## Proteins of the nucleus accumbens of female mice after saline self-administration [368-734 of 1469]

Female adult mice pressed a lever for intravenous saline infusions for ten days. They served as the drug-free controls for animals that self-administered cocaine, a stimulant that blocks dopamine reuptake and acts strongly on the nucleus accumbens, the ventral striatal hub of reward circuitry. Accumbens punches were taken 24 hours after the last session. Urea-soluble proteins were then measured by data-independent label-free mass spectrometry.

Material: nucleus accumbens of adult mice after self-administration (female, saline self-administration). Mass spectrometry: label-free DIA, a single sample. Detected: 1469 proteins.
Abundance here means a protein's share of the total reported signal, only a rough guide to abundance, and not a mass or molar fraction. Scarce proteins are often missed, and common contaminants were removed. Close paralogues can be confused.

| rank | symbol | amount (%) |
| --- | --- | --- |
| 368 | Arpc4 | 0.043 |
| 369 | Rps4x | 0.043 |
| 370 | Baiap2 | 0.043 |
| 371 | Gstm1 | 0.043 |
| 372 | Pde2a | 0.043 |
| 373 | Psmb6 | 0.042 |
| 374 | H1-4 | 0.042 |
| 375 | Cox4i1 | 0.042 |
| 376 | Pgm1 | 0.042 |
| 377 | Ntm | 0.042 |
| 378 | Snap91 | 0.042 |
| 379 | Ndufa8 | 0.041 |
| 380 | Rpl14 | 0.041 |
| 381 | Opa1 | 0.041 |
| 382 | Ncald | 0.041 |
| 383 | Sfpq | 0.041 |
| 384 | Mag | 0.041 |
| 385 | Pabpc1 | 0.04 |
| 386 | Camk2d | 0.04 |
| 387 | Matr3 | 0.04 |
| 388 | H1-5 | 0.04 |
| 389 | Hspa2 | 0.039 |
| 390 | Dpp6 | 0.039 |
| 391 | Cend1 | 0.039 |
| 392 | Slc17a7 | 0.039 |
| 393 | Rab27a | 0.039 |
| 394 | Eef1g | 0.039 |
| 395 | Dnajc6 | 0.039 |
| 396 | Gng7 | 0.039 |
| 397 | Ubb | 0.038 |
| 398 | Cct5 | 0.038 |
| 399 | Psma7 | 0.038 |
| 400 | Dstn | 0.038 |
| 401 | Cyfip2 | 0.038 |
| 402 | Rufy3 | 0.038 |
| 403 | Coro1a | 0.037 |
| 404 | Cap2 | 0.037 |
| 405 | Sv2b | 0.037 |
| 406 | Cnrip1 | 0.037 |
| 407 | Gnaq | 0.036 |
| 408 | Cct7 | 0.036 |
| 409 | H2ac20 | 0.036 |
| 410 | Gpm6b | 0.036 |
| 411 | Atp4a | 0.036 |
| 412 | Atp5mg | 0.036 |
| 413 | Atp1b2 | 0.036 |
| 414 | Napa | 0.036 |
| 415 | Sh3glb2 | 0.036 |
| 416 | Septin11 | 0.036 |
| 417 | Penk | 0.036 |
| 418 | Lap3 | 0.036 |
| 419 | Slc4a4 | 0.036 |
| 420 | Dbn1 | 0.036 |
| 421 | Rbmxl1 | 0.036 |
| 422 | Phyhip | 0.035 |
| 423 | Rab3c | 0.035 |
| 424 | Ndufs6 | 0.035 |
| 425 | Vps35 | 0.035 |
| 426 | Tubb1 | 0.035 |
| 427 | Hnrnpl | 0.035 |
| 428 | Psmc1 | 0.035 |
| 429 | Sdhb | 0.035 |
| 430 | Gnai1 | 0.035 |
| 431 | Actr3 | 0.034 |
| 432 | Dlst | 0.034 |
| 433 | Vat1 | 0.034 |
| 434 | Ca2 | 0.034 |
| 435 | Gfap | 0.034 |
| 436 | Hsd17b10 | 0.034 |
| 437 | Map2k1 | 0.034 |
| 438 | Ncan | 0.034 |
| 439 | Mapk3 | 0.033 |
| 440 | Cplx2 | 0.033 |
| 441 | Mpc2 | 0.032 |
| 442 | Anxa5 | 0.032 |
| 443 | Cyrib | 0.032 |
| 444 | Flot2 | 0.032 |
| 445 | Ndufs2 | 0.032 |
| 446 | Arpc3 | 0.032 |
| 447 | Slc6a11 | 0.031 |
| 448 | Ola1 | 0.031 |
| 449 | Hadha | 0.031 |
| 450 | Ndufa7 | 0.031 |
| 451 | Ndrg2 | 0.031 |
| 452 | Rtn4 | 0.031 |
| 453 | Gnaz | 0.031 |
| 454 | Ddt | 0.031 |
| 455 | Anxa6 | 0.03 |
| 456 | Vim | 0.03 |
| 457 | Apoo | 0.03 |
| 458 | Stum | 0.03 |
| 459 | Hspa1l | 0.03 |
| 460 | Homer1 | 0.03 |
| 461 | Anp32a | 0.03 |
| 462 | Nckap1 | 0.03 |
| 463 | Echs1 | 0.029 |
| 464 | Coro1c | 0.029 |
| 465 | Plec | 0.029 |
| 466 | Tubb2b | 0.029 |
| 467 | Rab1a | 0.029 |
| 468 | Ctnnb1 | 0.029 |
| 469 | Dync1li1 | 0.029 |
| 470 | Pgrmc1 | 0.029 |
| 471 | Gstm5 | 0.029 |
| 472 | Uqcrb | 0.029 |
| 473 | Gnai2 | 0.028 |
| 474 | Pea15 | 0.028 |
| 475 | St13 | 0.028 |
| 476 | Srr | 0.028 |
| 477 | Ctsd | 0.028 |
| 478 | H2ac25 | 0.028 |
| 479 | Ap3b2 | 0.028 |
| 480 | Fis1 | 0.028 |
| 481 | Pcp4l1 | 0.028 |
| 482 | Dmtn | 0.028 |
| 483 | Fxyd7 | 0.028 |
| 484 | Dclk1 | 0.028 |
| 485 | Me3 | 0.028 |
| 486 | Rab14 | 0.028 |
| 487 | Gnal | 0.027 |
| 488 | Ube2v1 | 0.027 |
| 489 | Atp5pf | 0.027 |
| 490 | Rtn3 | 0.027 |
| 491 | Ndufs8 | 0.027 |
| 492 | Ncl | 0.027 |
| 493 | Cadps | 0.027 |
| 494 | Ppp3r1 | 0.027 |
| 495 | Bsn | 0.027 |
| 496 | Atl1 | 0.026 |
| 497 | Glod4 | 0.026 |
| 498 | Hnrnpab | 0.026 |
| 499 | Wasf1 | 0.026 |
| 500 | Cd47 | 0.026 |
| 501 | Hnrnpa3 | 0.026 |
| 502 | Akr1a1 | 0.026 |
| 503 | Myl6 | 0.026 |
| 504 | Rtn1 | 0.026 |
| 505 | Hnrnpa1 | 0.026 |
| 506 | Pde10a | 0.026 |
| 507 | Pafah1b1 | 0.026 |
| 508 | Uqcrq | 0.025 |
| 509 | Hadhb | 0.025 |
| 510 | Slc25a22 | 0.025 |
| 511 | Prps1 | 0.025 |
| 512 | Hk2 | 0.025 |
| 513 | Slc32a1 | 0.025 |
| 514 | Grhpr | 0.025 |
| 515 | Ppp1r7 | 0.025 |
| 516 | Sfxn1 | 0.025 |
| 517 | Icam5 | 0.025 |
| 518 | Negr1 | 0.025 |
| 519 | Gphn | 0.025 |
| 520 | Prkacb | 0.025 |
| 521 | Ly6h | 0.024 |
| 522 | Ngef | 0.024 |
| 523 | Gsr | 0.024 |
| 524 | Slc25a13 | 0.024 |
| 525 | Synpo | 0.024 |
| 526 | Macroh2a1 | 0.023 |
| 527 | Wdr7 | 0.023 |
| 528 | Atp6v1f | 0.023 |
| 529 | Actr1a | 0.023 |
| 530 | Rps7 | 0.023 |
| 531 | Ctbp1 | 0.023 |
| 532 | Necap1 | 0.023 |
| 533 | Cyc1 | 0.023 |
| 534 | Ndufa12 | 0.023 |
| 535 | Rpl8 | 0.023 |
| 536 | Acp1 | 0.023 |
| 537 | Psma2 | 0.023 |
| 538 | Bcs1l | 0.023 |
| 539 | Tf | 0.023 |
| 540 | Dbnl | 0.022 |
| 541 | Rpl18 | 0.022 |
| 542 | H2az1 | 0.022 |
| 543 | Hnrnpc | 0.022 |
| 544 | Dctn2 | 0.022 |
| 545 | Psmd2 | 0.022 |
| 546 | Sirpa | 0.022 |
| 547 | Add2 | 0.022 |
| 548 | Rph3a | 0.022 |
| 549 | Rplp0 | 0.022 |
| 550 | Samm50 | 0.022 |
| 551 | Tmsb4x | 0.021 |
| 552 | Calr | 0.021 |
| 553 | Pak1 | 0.021 |
| 554 | Pcbp2 | 0.021 |
| 555 | Atp2b4 | 0.021 |
| 556 | Psma6 | 0.021 |
| 557 | Dlg2 | 0.021 |
| 558 | Dynll2 | 0.021 |
| 559 | Gstp1 | 0.021 |
| 560 | Srcin1 | 0.021 |
| 561 | Rplp2 | 0.021 |
| 562 | Gpx4 | 0.021 |
| 563 | Ppp3cc | 0.021 |
| 564 | Vamp2 | 0.021 |
| 565 | Rac2 | 0.02 |
| 566 | Aldh1b1 | 0.02 |
| 567 | Phf24 | 0.02 |
| 568 | Ddx5 | 0.02 |
| 569 | Ddx39b | 0.02 |
| 570 | Hnrnpm | 0.02 |
| 571 | Psma4 | 0.02 |
| 572 | Lancl1 | 0.02 |
| 573 | Hmgb1 | 0.02 |
| 574 | Arf3 | 0.02 |
| 575 | Anxa7 | 0.02 |
| 576 | Mpp2 | 0.019 |
| 577 | Pcmt1 | 0.019 |
| 578 | Ahcy | 0.019 |
| 579 | Slc2a3 | 0.019 |
| 580 | Gpd1l | 0.019 |
| 581 | Csnk2a1 | 0.019 |
| 582 | Mtnd5 | 0.019 |
| 583 | Apoe | 0.019 |
| 584 | Aars1 | 0.019 |
| 585 | Hibadh | 0.019 |
| 586 | Nefh | 0.019 |
| 587 | Dnm2 | 0.019 |
| 588 | Mtpn | 0.019 |
| 589 | Rpl7 | 0.019 |
| 590 | Nono | 0.019 |
| 591 | Txn | 0.019 |
| 592 | Tmod2 | 0.019 |
| 593 | Ppp1cb | 0.019 |
| 594 | Lxn | 0.019 |
| 595 | Akr1b1 | 0.019 |
| 596 | Rpl30 | 0.019 |
| 597 | Arpc2 | 0.019 |
| 598 | Abr | 0.019 |
| 599 | Rida | 0.019 |
| 600 | Wars1 | 0.018 |
| 601 | Th | 0.018 |
| 602 | Kctd12 | 0.018 |
| 603 | Tpt1 | 0.018 |
| 604 | Dnpep | 0.018 |
| 605 | Tom1l2 | 0.018 |
| 606 | Septin9 | 0.018 |
| 607 | Ppid | 0.018 |
| 608 | Nap1l1 | 0.018 |
| 609 | Dnm3 | 0.018 |
| 610 | Rps8 | 0.018 |
| 611 | Lgi1 | 0.018 |
| 612 | Scamp1 | 0.018 |
| 613 | Ptges3 | 0.018 |
| 614 | Asah1 | 0.018 |
| 615 | Cdk5 | 0.017 |
| 616 | Lasp1 | 0.017 |
| 617 | Enpp6 | 0.017 |
| 618 | Nsfl1c | 0.017 |
| 619 | Map4 | 0.017 |
| 620 | Cisd1 | 0.017 |
| 621 | Rps3 | 0.017 |
| 622 | Tardbp | 0.017 |
| 623 | Phyhipl | 0.017 |
| 624 | Psma3 | 0.017 |
| 625 | Rps2 | 0.017 |
| 626 | Atp6v1c1 | 0.017 |
| 627 | Khsrp | 0.017 |
| 628 | Hdhd2 | 0.017 |
| 629 | Dars1 | 0.017 |
| 630 | Oxr1 | 0.017 |
| 631 | Shank3 | 0.017 |
| 632 | Pgm2l1 | 0.017 |
| 633 | Tspan2 | 0.017 |
| 634 | Sbf1 | 0.017 |
| 635 | Rap2b | 0.017 |
| 636 | Snrpd3 | 0.017 |
| 637 | Gna11 | 0.016 |
| 638 | Pdia6 | 0.016 |
| 639 | Psmb3 | 0.016 |
| 640 | Ankrd63 | 0.016 |
| 641 | Glo1 | 0.016 |
| 642 | Esd | 0.016 |
| 643 | L1cam | 0.016 |
| 644 | Coro2b | 0.016 |
| 645 | Slc4a10 | 0.016 |
| 646 | Cbr1 | 0.016 |
| 647 | Cbr3 | 0.016 |
| 648 | Pspc1 | 0.016 |
| 649 | Ctnnd2 | 0.016 |
| 650 | Mtch2 | 0.016 |
| 651 | Pip5k1c | 0.015 |
| 652 | Pi4ka | 0.015 |
| 653 | Slc6a1 | 0.015 |
| 654 | Vps26b | 0.015 |
| 655 | Pklr | 0.015 |
| 656 | Maoa | 0.015 |
| 657 | Canx | 0.015 |
| 658 | Pitpna | 0.015 |
| 659 | Rps10 | 0.015 |
| 660 | Cops4 | 0.015 |
| 661 | Ppp5c | 0.015 |
| 662 | Ndufv3 | 0.015 |
| 663 | Ube2o | 0.015 |
| 664 | Aldh7a1 | 0.015 |
| 665 | Pals2 | 0.015 |
| 666 | Iqsec1 | 0.015 |
| 667 | Git1 | 0.014 |
| 668 | Timm9 | 0.014 |
| 669 | Rpl7a | 0.014 |
| 670 | Rps3a | 0.014 |
| 671 | Ndufs5 | 0.014 |
| 672 | Ptpa | 0.014 |
| 673 | Psmd1 | 0.014 |
| 674 | Septin8 | 0.014 |
| 675 | Gdap1l1 | 0.014 |
| 676 | Mlf2 | 0.014 |
| 677 | Strn | 0.014 |
| 678 | Ddx39a | 0.014 |
| 679 | Cacna2d1 | 0.014 |
| 680 | Dhx9 | 0.014 |
| 681 | Arf5 | 0.014 |
| 682 | Rad23b | 0.014 |
| 683 | Pde1a | 0.014 |
| 684 | Mtx2 | 0.014 |
| 685 | Fkbp2 | 0.014 |
| 686 | Madd | 0.014 |
| 687 | Pccb | 0.014 |
| 688 | Rps16 | 0.014 |
| 689 | Vamp3 | 0.014 |
| 690 | Elavl1 | 0.014 |
| 691 | Rps24 | 0.013 |
| 692 | Cyria | 0.013 |
| 693 | Lin7a | 0.013 |
| 694 | Lonp1 | 0.013 |
| 695 | Rap1gap | 0.013 |
| 696 | Tln2 | 0.013 |
| 697 | Bpnt1 | 0.013 |
| 698 | Ivd | 0.013 |
| 699 | Snap47 | 0.013 |
| 700 | Rab27b | 0.013 |
| 701 | Kcnab2 | 0.013 |
| 702 | Lancl2 | 0.013 |
| 703 | Kif1a | 0.013 |
| 704 | Slc25a31 | 0.013 |
| 705 | Gars1 | 0.013 |
| 706 | Ahcyl1 | 0.013 |
| 707 | Uba1y | 0.013 |
| 708 | Spr | 0.013 |
| 709 | Nme1 | 0.013 |
| 710 | Tpd52 | 0.013 |
| 711 | Eef1d | 0.013 |
| 712 | Ap3d1 | 0.013 |
| 713 | Ezr | 0.013 |
| 714 | Cfl2 | 0.013 |
| 715 | Adam22 | 0.013 |
| 716 | Cenpv | 0.012 |
| 717 | Hp1bp3 | 0.012 |
| 718 | Acaa2 | 0.012 |
| 719 | Ncam2 | 0.012 |
| 720 | Psip1 | 0.012 |
| 721 | Ppa1 | 0.012 |
| 722 | Cmas | 0.012 |
| 723 | Prnp | 0.012 |
| 724 | Hnrnpa0 | 0.012 |
| 725 | Auh | 0.012 |
| 726 | Ckmt2 | 0.012 |
| 727 | Psmc2 | 0.012 |
| 728 | Mgll | 0.012 |
| 729 | Rab18 | 0.012 |
| 730 | Relch | 0.012 |
| 731 | Hagh | 0.012 |
| 732 | Aldh1l1 | 0.012 |
| 733 | Gstp2 | 0.012 |
| 734 | Scg2 | 0.012 |